**Homo sapiens ZNF8 – Zinc finger protein 8 [P17098]**

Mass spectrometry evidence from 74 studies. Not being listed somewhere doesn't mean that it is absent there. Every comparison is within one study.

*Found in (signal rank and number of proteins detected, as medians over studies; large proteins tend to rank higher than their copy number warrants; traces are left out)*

SCC61 cells	no. 1600 of 3300 (1 study)
SQ20B cells	no. 1600 of 3200 (1 study)
D283 Med cells	no. 3200 of 9600 (1 study)
RCC4 cells	no. 2600 of 6300 (1 study)
JSQ-3 cells	no. 2000 of 3300 (1 study)
A375 cells	no. 3200 of 7900 (2 studies, 2600 to 3800)
GSC456 glioblastoma stem cells	no. 3500 of 7000 (1 study)
induced pluripotent stem cells	no. 3900 of 8000 (7 studies, 1600 to 5100)
Jurkat cells	no. 3800 of 7500 (3 studies, 2300 to 5000)
Flp-In T-REx 293 cells	no. 4100 of 8300 (1 study)
iPSC-derived cardiomyocytes	no. 4800 of 11000 (1 study)
SUM159PT cells	no. 3800 of 6400 (1 study)
K562 cells	no. 3800 of 6200 (2 studies, 2800 to 4700)
induced neurons	no. 4300 of 8000 (2 studies, 3600 to 5100)
medulloblastoma	no. 4400 of 8200 (1 study)
JJN-3 cells	no. 4500 of 8400 (1 study)
medulloblastoma tumor	no. 4500 of 8300 (1 study)
HEK293 Flp-In cells	no. 4500 of 8400 (1 study)
iPSC-derived midbrain progenitor cells	no. 4100 of 6700 (1 study)
RC-K8 cells	no. 4500 of 7800 (1 study)
cancer cell lines	no. 4400 of 7300 (1 study)
HEK293T cells	no. 4400 of 7400 (5 studies, 2000 to 6900)
EBC-1 cells	no. 4400 of 7100 (1 study)
SH-SY5Y cells	no. 5100 of 9400 (5 studies, 2800 to 6300)
embryoid bodies	no. 5200 of 9500 (1 study)
KBM-7 cells	no. 4600 of 7500 (1 study)
iPSC-derived neuronal cells	no. 4700 of 7600 (1 study)
embryonic stem cells	no. 5200 of 9300 (2 studies, 4900 to 5500)
foreskin fibroblasts	no. 5200 of 9000 (1 study)
CD34+ hematopoietic stem/progenitor cells	no. 4700 of 7000 (1 study)
iPSC-derived neural cells	no. 5100 of 8300 (1 study)
SK-MEL-147 cells	no. 5100 of 8000 (1 study)
Merkel cell carcinoma xenograft tumor (Homo sapiens with Mus musculus)	no. 5900 of 11000 (1 study)
HEK293 cells	no. 5400 of 8900 (5 studies, 4500 to 6900)
NALM-6 cells	no. 5200 of 8100 (1 study)
Flp-In 293 cells	no. 5300 of 7700 (1 study)
A549 cells (Homo sapiens with Influenza A virus)	no. 5700 of 8800 (2 studies, 5300 to 6000)
BLM cells	no. 5300 of 7700 (1 study)
iPSC-derived dopaminergic neurons	no. 5700 of 8800 (1 study)
mobilized peripheral blood CD34+ cells	no. 5600 of 8300 (1 study)
MCF7 cells	no. 5900 of 8900 (1 study)
KCNR cells	no. 5900 of 8700 (1 study)
ARPE-19 cells	no. 5700 of 8300 (1 study)
MAST109 cells	no. 5900 of 8700 (1 study)
MDA-MB-468 cells	no. 6600 of 11000 (1 study)
Mast97 cells	no. 6000 of 8700 (1 study)
LS180 cells	no. 7400 of 11000 (1 study)

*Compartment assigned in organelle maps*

nucleus	NCI-H1975 cells, NCI-H2009 cells, NCI-H727 cells, Flp-In 293 cells, HEK293 cells, iNeurons

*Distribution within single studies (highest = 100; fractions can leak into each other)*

haematopoietic and lymphoid cancer cell lines 100, prostate cancer cell lines 90, bone cancer cell lines 84, autonomic ganglia cancer cell lines 84, down to thyroid cancer cells 23
SUM185PE cells 100, HCC1937 cells 87, MDA-MB-468 cells 60, BT-549 cells 59, down to HCC1599 cells 41

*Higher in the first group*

14 days of differentiation (PBS) vs undifferentiated, in human neural stem cells differentiated in culture for 14 days vs human neural stem cells in culture: 1.8x (n=3)
elesclomol with CuCl2 vs vehicle (DMSO), in human HT-1080 fibrosarcoma cells: 1.3x (n=3)

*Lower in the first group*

gemcitabine (20 nM, 24 h) vs untreated, in human A375 melanoma cells: 1.7x (n=3)
EBV infection (4 days) vs uninfected, in primary B cells isolated from human peripheral blood and cultured: 1.4x (n=3)
cortical organoids (IDMA medium) vs undifferentiated iPSCs, in 10-week cortical organoids differentiated from human induced pluripotent stem cells vs human induced pluripotent stem cells (UCLiOO017-A-1 line): quantified only in iPSC (n=3)
covalent PIN1 inhibitor CL41 vs DMSO, in cultured human cells: 1.3x (n=2)
YRDC knockdown vs control knockdown, both in high threonine medium, in human GSC456 glioblastoma stem cells: 1.5x (n=4)
induced hepatocytes vs iPSCs, both control, in induced hepatocytes differentiated from human iPSCs in culture vs human induced pluripotent stem cells: quantified only in iPSC control (n=5)
Ngn2-induced neurons (18 days) vs hiPSCs, in human hiPSC-derived Ngn2-induced neurons vs human hiPSCs: 1.9x (n=2)
day 1 vs day 0 of neuronal differentiation, in H9 human embryonic stem cells differentiating into induced neurons by NGN2 induction: 1.4x (n=2)
day 2 vs day 0 of neuronal differentiation, in H9 human embryonic stem cells differentiating into induced neurons by NGN2 induction: 1.6x (n=2)
day 4 vs day 0 of neuronal differentiation, in H9 human embryonic stem cells differentiating into induced neurons by NGN2 induction: 1.6x (n=2)
day 6 vs day 0 of neuronal differentiation, in H9 human embryonic stem cells differentiating into induced neurons by NGN2 induction: 1.4x (n=2); this study has 3 more such comparisons
day 14 of neuronal induction vs undifferentiated iPSCs, in human iPSC-derived cells carrying doxycycline-inducible NGN2, cultured feeder-free: 1.6x (n=3)
day 17 of differentiation vs day 0, in human induced pluripotent stem cells differentiated into keratinocytes in culture: 3.1x (n=5)
day 14 of neuronal differentiation vs undifferentiated iPSCs, in human KOLF2.1J iPSCs differentiated into neurons in culture: 1.6x (n=5)
day 28 of neuronal differentiation vs undifferentiated iPSCs, in human KOLF2.1J iPSCs differentiated into neurons in culture: 2x (n=5)
day 7 of differentiation vs day 0 iPSCs, in human Ff-I01 iPSCs differentiated into hepatocyte-like cells in 2D culture: 1.5x (n=3)
day 9 of differentiation vs day 0 iPSCs, in human Ff-I01 iPSCs differentiated into hepatocyte-like cells in 2D culture: 1.6x (n=3)
day 11 of differentiation vs day 0 iPSCs, in human Ff-I01 iPSCs differentiated into hepatocyte-like cells in 2D culture: 1.6x (n=3)
day 13 of differentiation vs day 0 iPSCs, in human Ff-I01 iPSCs differentiated into hepatocyte-like cells in 2D culture: 2.6x (n=3); this study has 2 more such comparisons
long-term estrogen-deprived (LTED) vs parental, both serum-starved and unstimulated, in human MCF7 breast cancer cells: quantified only in parental 0 min (n=3)
tamoxifen-resistant (TAMR) vs parental, both serum-starved and unstimulated, in human MCF7 breast cancer cells: 5.6x (n=3)
day 18 vs day 0 of neuronal induction, 2D culture, in human ReNcell neural stem cells differentiated into neurons: 1.7x (n=2)
day 8 vs day 0 of neuronal induction, 3D culture, in human ReNcell neural stem cells differentiated into neurons: 1.4x (n=2)
day 18 vs day 0 of neuronal induction, 3D culture, in human ReNcell neural stem cells differentiated into neurons: 1.7x (n=2)
SW620 vs SW480 cells, in human SW620 colorectal adenocarcinoma cells vs human SW480 colorectal adenocarcinoma cells: 1.4x (n=3)

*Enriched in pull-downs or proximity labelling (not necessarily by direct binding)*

guanidine-extracted ECM-enriched fraction vs tissue lysis buffer soluble fraction, in engineered vascular tissues (fibrin-based 3D hydrogels) from primary human aortic smooth muscle cells, deglycosylated: quantified only in GuHCl ECM (n=7)
BirA*-ARGLU1 pull-down vs BirA* alone, both vehicle-treated, in BioID streptavidin pull-downs of BirA*-ARGLU1 from human Flp-In T-REx 293 cells vs streptavidin pull-downs of BirA* control from human Flp-In T-REx 293 cells: quantified only in ARGLU1 vehicle (n=2)
EHMT2-BirA*Flag pull-down vs BirA*Flag alone, in streptavidin pull-downs from human HEK293 cells: quantified only in EHMT2 BioID (n=3)
BirA*Flag-tLT330 pull-down vs BirA*Flag alone, in streptavidin pull-downs from human HEK293 cells: 2.9x (n=3)
C/EBPα p42-BirA vs BirA alone, in neutravidin pull-downs of biotinylated proteins from human NB4 cells expressing BirA ligase: 3.2x (n=8)
C/EBPα p30-BirA vs BirA alone, in neutravidin pull-downs of biotinylated proteins from human NB4 cells expressing BirA ligase: 3.6x (n=4)

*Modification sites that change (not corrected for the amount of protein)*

S187 phosphorylation (P17098): 10% serum (10 min) vs untreated, in human ML-1 cells: 1.8x higher (n=4)